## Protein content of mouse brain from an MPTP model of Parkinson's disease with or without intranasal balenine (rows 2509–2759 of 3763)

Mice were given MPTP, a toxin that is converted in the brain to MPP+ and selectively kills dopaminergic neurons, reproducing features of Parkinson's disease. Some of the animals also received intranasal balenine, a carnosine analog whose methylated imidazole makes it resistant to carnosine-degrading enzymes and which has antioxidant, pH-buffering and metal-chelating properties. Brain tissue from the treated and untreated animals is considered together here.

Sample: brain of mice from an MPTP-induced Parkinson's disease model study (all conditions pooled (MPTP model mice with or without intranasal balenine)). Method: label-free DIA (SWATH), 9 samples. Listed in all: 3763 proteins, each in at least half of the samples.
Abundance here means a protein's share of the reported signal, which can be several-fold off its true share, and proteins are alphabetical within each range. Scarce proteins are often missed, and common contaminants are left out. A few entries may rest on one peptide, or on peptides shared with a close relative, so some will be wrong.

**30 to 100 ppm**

| Symbol | Protein name |
| --- | --- |
| Acad9 | Complex I assembly factor ACAD9, mitochondrial |
| Acot11 | Acyl-coenzyme A thioesterase 11 |
| Acot8 | Acyl-coenzyme A thioesterase 8 |
| Acsl6 | Long-chain-fatty-acid--CoA ligase 6 |
| Acss1 | Acetyl-coenzyme A synthetase 2-like, mitochondrial |
| Adam11 | Disintegrin and metalloproteinase domain-containing protein 11 |
| Adgrb1 | Adhesion G protein-coupled receptor B1 |
| Akt1/Akt3/Akt2 | RAC-alpha serine/threonine-protein kinase |
| Ampd2 | AMP deaminase 2 |
| Ap3m2 | AP-3 complex subunit mu-2 |
| Apex1 | DNA repair nuclease/redox regulator APEX1 |
| Apip | Methylthioribulose-1-phosphate dehydratase |
| Arf6 | ADP-ribosylation factor 6 |
| Atl1 | Atlastin-1 |
| Atp6ap2 | Renin receptor |
| Atxn7l3b | Ataxin-7-like protein 3B |
| Avl9 | Late secretory pathway protein AVL9 homolog |
| Banf1 | Barrier-to-autointegration factor |
| Bckdhb | 2-oxoisovalerate dehydrogenase subunit beta, mitochondrial |
| Bcl2l13 | Bcl-2-like protein 13 |
| Bid | BH3-interacting domain death agonist |
| Bloc1s2 | Biogenesis of lysosome-related organelles complex 1 subunit 2 |
| Bzw1 | eIF5-mimic protein 2 |
| Cacna1a/Cacna1e | Voltage-dependent P/Q-type calcium channel subunit alpha-1A |
| Camsap1 | Calmodulin-regulated spectrin-associated protein 1 |
| Capg | Macrophage-capping protein |
| Cast | Calpastatin |
| Ccdc85c | Coiled-coil domain-containing protein 85C |
| Cdc26 | Anaphase-promoting complex subunit CDC26 |
| Cdc42bpb | Serine/threonine-protein kinase MRCK beta |
| Cdh11 | Cadherin-11 |
| Chchd5 | Coiled-coil-helix-coiled-coil-helix domain-containing protein 5 |
| Chm | Rab proteins geranylgeranyltransferase component A 1 |
| Chmp6 | Charged multivesicular body protein 6 |
| Chmp7 | Charged multivesicular body protein 7 |
| Cisd2 | CDGSH iron-sulfur domain-containing protein 2 |
| Cnot3 | CCR4-NOT transcription complex subunit 3 |
| Commd3 | COMM domain-containing protein 3 |
| Comtd1 | Catechol O-methyltransferase domain-containing protein 1 |
| Copg1 | Coatomer subunit gamma-1 |
| Copz1 | Coatomer subunit zeta-1 |
| Coq5 | 2-methoxy-6-polyprenyl-1,4-benzoquinol methylase, mitochondrial |
| Coq6 | Ubiquinone biosynthesis monooxygenase COQ6, mitochondrial |
| Cpt2 | Carnitine O-palmitoyltransferase 2, mitochondrial |
| Cracd | Capping protein-inhibiting regulator of actin dynamics |
| Ctps1/Ctps2 | CTP synthase 1 |
| Cyth2 | Cytohesin-2 |
| Dagla | Diacylglycerol lipase-alpha |
| Ddx17 | Probable ATP-dependent RNA helicase DDX17 |
| Derpc | Decreased expression in renal and prostate cancer protein |
| Dgki | Diacylglycerol kinase iota |
| Dgkq | Diacylglycerol kinase theta |
| Dhodh | Dihydroorotate dehydrogenase (quinone), mitochondrial |
| Dmd | Dystrophin |
| Dnlz | DNL-type zinc finger protein |
| Doc2a | Double C2-like domain-containing protein alpha |
| Dtd2 | D-aminoacyl-tRNA deacylase 2 |
| Edc4 | Enhancer of mRNA-decapping protein 4 |
| Edil3 | EGF-like repeat and discoidin I-like domain-containing protein 3 |
| Eef1akmt1 | EEF1A lysine methyltransferase 1 |
| Ehbp1 | EH domain-binding protein 1 |
| Eif4g2 | Eukaryotic translation initiation factor 4 gamma 2 |
| Elac1 | Zinc phosphodiesterase ELAC protein 1 |
| Ephx2 | Bifunctional epoxide hydrolase 2 |
| Eps8l2 | Epidermal growth factor receptor kinase substrate 8-like protein 2 |
| Erh | Enhancer of rudimentary homolog |
| F8a1 | 40-kDa huntingtin-associated protein |
| Fbxo7 | F-box only protein 7 |
| Fkbp8 | Peptidyl-prolyl cis-trans isomerase FKBP8 |
| Flot1 | Flotillin-1 |
| Fn3k | Fructosamine-3-kinase |
| Fnbp1l | Formin-binding protein 1-like |
| Fxr1 | RNA-binding protein FXR1 |
| Gabarap/Gabarapl2/Gabarapl1 | Gamma-aminobutyric acid receptor-associated protein |
| Gatm | Glycine amidinotransferase, mitochondrial |
| Gcc2 | GRIP and coiled-coil domain-containing protein 2 |
| Gcdh | Glutaryl-CoA dehydrogenase, mitochondrial |
| Gdap1l1 | Ganglioside-induced differentiation-associated protein 1-like 1 |
| Gdpgp1 | GDP-D-glucose phosphorylase 1 |
| Gigyf2 | GRB10-interacting GYF protein 2 |
| Gk2/Gk | Glycerol kinase 2 |
| Gna14 | Guanine nucleotide-binding protein subunit alpha-14 |
| Gnal | Guanine nucleotide-binding protein G(olf) subunit alpha |
| Gopc | Golgi-associated PDZ and coiled-coil motif-containing protein |
| Gpt2 | Alanine aminotransferase 2 |
| Grm1 | Metabotropic glutamate receptor 1 |
| Grm5 | Metabotropic glutamate receptor 5 |
| Gucy1b1 | Guanylate cyclase soluble subunit beta-1 |
| H1-0 | Histone H1.0 |
| H1-5 | Histone H1.5 |
| Hmgb2 | High mobility group protein B2 |
| Hnmt | Histamine N-methyltransferase |
| Hspa13 | Heat shock 70 kDa protein 13 |
| Iah1 | Isoamyl acetate-hydrolyzing esterase 1 homolog |
| Ilf3 | Interleukin enhancer-binding factor 3 |
| Ipo5 | Importin-5 |
| Iqsec1 | IQ motif and SEC7 domain-containing protein 1 |
| Kiaa1549 | UPF0606 protein KIAA1549 |
| Kif14/Kif9/Stard9 | Kinesin-like protein KIF14 |
| Kpna3 | Importin subunit alpha-4 |
| Lars1 | Leucine--tRNA ligase, cytoplasmic |
| Lgi3 | Leucine-rich repeat LGI family member 3 |
| Lgmn | Legumain |
| Llgl1 | Lethal(2) giant larvae protein homolog 1 |
| Lmtk3 | Serine/threonine-protein kinase LMTK3 |
| Lpp | Lipoma-preferred partner homolog |
| Lrpprc | Leucine-rich PPR motif-containing protein, mitochondrial |
| Lrrc20 | Leucine-rich repeat-containing protein 20 |
| Luzp1 | Leucine zipper protein 1 |
| M6pr | Cation-dependent mannose-6-phosphate receptor |
| Maob | Amine oxidase [flavin-containing] B |
| Map2k2 | Dual specificity mitogen-activated protein kinase kinase 2 |
| Mast1 | Microtubule-associated serine/threonine-protein kinase 1 |
| Mcu | Calcium uniporter protein, mitochondrial |
| Metap1 | Methionine aminopeptidase 1 |
| Mllt11 | Protein AF1q |
| Mras | Ras-related protein M-Ras |
| Mrpl13 | Large ribosomal subunit protein uL13m |
| Mrpl46 | Large ribosomal subunit protein mL46 |
| Mrps16 | Small ribosomal subunit protein bS16m |
| Mrps25 | Small ribosomal subunit protein mS25 |
| Mrps26 | Small ribosomal subunit protein mS26 |
| Mrps35 | Small ribosomal subunit protein mS35 |
| Mrps9 | Small ribosomal subunit protein uS9m |
| Msi2 | RNA-binding protein Musashi homolog 2 |
| Mtcl3 | Microtubule cross-linking factor 3 |
| Mtfr1l | Mitochondrial fission regulator 1-like |
| Mtor | Serine/threonine-protein kinase mTOR |
| Mtres1 | Mitochondrial transcription rescue factor 1 |
| Mtx1 | Metaxin-1 |
| Mtx2 | Metaxin-2 |
| Myh14/Myh10 | Myosin-14 |
| Myl6b | Myosin light chain 6B |
| Myo18a | Unconventional myosin-XVIIIa |
| Ncln | BOS complex subunit NCLN |
| Ndufaf5 | Arginine-hydroxylase NDUFAF5, mitochondrial |
| Necap2 | Adaptin ear-binding coat-associated protein 2 |
| Nfyb | Nuclear transcription factor Y subunit beta |
| Nherf2 | Na(+)/H(+) exchange regulatory cofactor NHE-RF2 |
| Nt5c2 | Cytosolic purine 5'-nucleotidase |
| Nt5c3a | Cytosolic 5'-nucleotidase 3A |
| Nup54 | Nuclear pore complex protein Nup54 |
| Nup93 | Nuclear pore complex protein Nup93 |
| Pam16 | Mitochondrial import inner membrane translocase subunit TIM16 |
| Papss1 | Bifunctional 3'-phosphoadenosine 5'-phosphosulfate synthase 1 |
| Pcdhga4 | Protocadherin gamma-A4 |
| Pde2a | cGMP-dependent 3',5'-cyclic phosphodiesterase |
| Pdlim3 | PDZ and LIM domain protein 3 |
| Pdlim4 | PDZ and LIM domain protein 4 |
| Pdpk1 | 3-phosphoinositide-dependent protein kinase 1 |
| Pih1d1 | PIH1 domain-containing protein 1 |
| Pin4 | Peptidyl-prolyl cis-trans isomerase NIMA-interacting 4 |
| Pir | Pirin |
| Pitrm1 | Presequence protease, mitochondrial |
| Plxna4 | Plexin-A4 |
| Poldip3 | Polymerase delta-interacting protein 3 |
| Ppat | Amidophosphoribosyltransferase |
| Ppfia2 | Liprin-alpha-2 |
| Ppih | Peptidyl-prolyl cis-trans isomerase H |
| Ppp2r5e | Serine/threonine-protein phosphatase 2A 56 kDa regulatory subunit epsilon isoform |
| Psd3 | PH and SEC7 domain-containing protein 3 |
| Psmd1 | 26S proteasome non-ATPase regulatory subunit 1 |
| Psmd3 | 26S proteasome non-ATPase regulatory subunit 3 |
| Ptgr3 | Prostaglandin reductase-3 |
| Ptpn1 | Tyrosine-protein phosphatase non-receptor type 1 |
| Ptprf | Receptor-type tyrosine-protein phosphatase F |
| Ptrhd1 | Putative peptidyl-tRNA hydrolase PTRHD1 |
| Pym1 | Partner of Y14 and mago |
| Q8VE95 | UPF0598 protein C8orf82 homolog |
| Q8WUR0 | Protein C19orf12 homolog |
| Qrsl1 | Glutamyl-tRNA(Gln) amidotransferase subunit A, mitochondrial |
| R3hdm2 | R3H domain-containing protein 2 |
| Rab27b | Ras-related protein Rab-27B |
| Rab5b | Ras-related protein Rab-5B |
| Rab9b | Ras-related protein Rab-9B |
| Rabepk | Rab9 effector protein with kelch motifs |
| Ralgapa1 | Ral GTPase-activating protein subunit alpha-1 |
| Rapgef4 | Rap guanine nucleotide exchange factor 4 |
| Raver1 | Ribonucleoprotein PTB-binding 1 |
| Rbck1 | RanBP-type and C3HC4-type zinc finger-containing protein 1 |
| Rbfox1 | RNA binding protein fox-1 homolog 1 |
| Rbsn | Rabenosyn-5 |
| Rcc2 | Protein RCC2 |
| Reps2 | RalBP1-associated Eps domain-containing protein 2 |
| Rims3 | Regulating synaptic membrane exocytosis protein 3 |
| Rin1 | Ras and Rab interactor 1 |
| Rnf14 | E3 ubiquitin-protein ligase RNF14 |
| Robo2 | Roundabout homolog 2 |
| Rprd1b | Regulation of nuclear pre-mRNA domain-containing protein 1B |
| Rps29 | Small ribosomal subunit protein uS14 |
| Rps5 | Small ribosomal subunit protein uS7 |
| Rptor | Regulatory-associated protein of mTOR |
| Rras/Rras2 | Ras-related protein R-Ras |
| Sardh | Sarcosine dehydrogenase, mitochondrial |
| Sash1 | SAM and SH3 domain-containing protein 1 |
| Sbf1/Sbf2 | Myotubularin-related protein 5 |
| Scai | Protein SCAI |
| Scamp3 | Secretory carrier-associated membrane protein 3 |
| Scoc | Short coiled-coil protein |
| Sdf4 | 45 kDa calcium-binding protein |
| Sf3b1 | Splicing factor 3B subunit 1 |
| Shank2 | SH3 and multiple ankyrin repeat domains protein 2 |
| Shd | SH2 domain-containing adapter protein D |
| Shisa9 | Protein shisa-9 |
| Shoc2 | Leucine-rich repeat protein SHOC-2 |
| Slc25a46 | Mitochondrial outer membrane protein SLC25A46 |
| Snap47 | Synaptosomal-associated protein 47 |
| Snrnp70 | U1 small nuclear ribonucleoprotein 70 kDa |
| Snx17 | Sorting nexin-17 |
| Sort1 | Sortilin |
| Specc1 | Cytospin-B |
| Stk38l | Serine/threonine-protein kinase 38-like |
| Stxbp5 | Syntaxin-binding protein 5 |
| Sumf2 | Inactive C-alpha-formylglycine-generating enzyme 2 |
| Supt5h | Transcription elongation factor SPT5 |
| Synj2bp | Synaptojanin-2-binding protein |
| Sypl1 | Synaptophysin-like protein 1 |
| Tatdn1 | Deoxyribonuclease TATDN1 |
| Tbce | Tubulin-specific chaperone E |
| Tcerg1 | Transcription elongation regulator 1 |
| Thrap3 | Thyroid hormone receptor-associated protein 3 |
| Tk2 | Thymidine kinase 2, mitochondrial |
| Tkfc | Triokinase/FMN cyclase |
| Tln1 | Talin-1 |
| Tmed2 | Transmembrane emp24 domain-containing protein 2 |
| Tnik | Traf2 and NCK-interacting protein kinase |
| Tnpo2/Tnpo1 | Transportin-2 |
| Top1 | DNA topoisomerase 1 |
| Tpp2 | Tripeptidyl-peptidase 2 |
| Trio | Triple functional domain protein |
| Tsc1 | Hamartin |
| Tsc22d4 | TSC22 domain family protein 4 |
| Ttc38 | Tetratricopeptide repeat protein 38 |
| Ttc9b | Tetratricopeptide repeat protein 9B |
| Ttpal | Alpha-tocopherol transfer protein-like |
| Ttyh1 | Protein tweety homolog 1 |
| U2af2 | Splicing factor U2AF 65 kDa subunit |
| Uba6 | Ubiquitin-like modifier-activating enzyme 6 |
| Ube2h | Ubiquitin-conjugating enzyme E2 H |
| Ube3a | Ubiquitin-protein ligase E3A |
| Unc119b/Unc119 | Protein unc-119 homolog B |
| Urm1 | Ubiquitin-related modifier 1 |
| Usp10 | Ubiquitin carboxyl-terminal hydrolase 10 |
| Wars2 | Tryptophan--tRNA ligase, mitochondrial |
| Xpnpep1 | Xaa-Pro aminopeptidase 1 |
| Yap1 | Transcriptional coactivator YAP1 |
| Ykt6 | Synaptobrevin homolog YKT6 |
| Zdhhc5 | Palmitoyltransferase ZDHHC5 |
| Zfyve19 | Abscission/NoCut checkpoint regulator |
| Znf706 | Zinc finger protein 706 |
| Zpr1 | Zinc finger protein ZPR1 |